Pseudomonas aeruginosa clsA (Cardiolipin synthase A) [Q9HTH0]

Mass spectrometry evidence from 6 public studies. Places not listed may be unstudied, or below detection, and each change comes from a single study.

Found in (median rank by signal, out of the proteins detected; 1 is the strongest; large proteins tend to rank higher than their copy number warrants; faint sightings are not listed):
  pellicle biofilm: rank 1200 of 1800 (1 study)
  cultured cells: rank 2100 of 4100 (3 studies, 1700 to 2400)

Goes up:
  Pseudomonas aeruginosa clinical isolate LESB58 grown in cation-adjusted Mueller-Hinton broth | carbenicillin (4 h) vs untreated 4 h control | 8-fold (n=4)

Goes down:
  Pseudomonas aeruginosa cultured in LB medium to early stationary phase | oxaborole-resistant mutant 5 vs wild type | 1.7-fold (n=4)
  Pseudomonas aeruginosa cultured in LB medium to early stationary phase | oxaborole-resistant mutant 7 vs wild type | 1.9-fold (n=4)
  Pseudomonas aeruginosa cultured in LB medium to early stationary phase | oxaborole-resistant mutant 10 vs wild type | 2.5-fold (n=4)
  Pseudomonas aeruginosa cultured in LB medium to early stationary phase | oxaborole-resistant mutant 11 vs wild type | 2.3-fold (n=4)
  Pseudomonas aeruginosa PA14 liquid cultures | 3 h vs 1 h of growth | 1.5-fold (n=4)